Serpinb3c Serpin B10, Mus musculus

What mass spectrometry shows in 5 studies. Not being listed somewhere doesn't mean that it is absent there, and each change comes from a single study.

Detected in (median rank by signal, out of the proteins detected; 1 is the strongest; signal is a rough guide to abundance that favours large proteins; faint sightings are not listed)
- feces (microbial community with Mus musculus); rank 240 of 750 (1 study)
- forepaw; rank 920 of 3500 (1 study)
- stomach; rank 2000 of 7700 (3 studies, 1900 to 5800)
- back skin; rank 1500 of 3600 (1 study)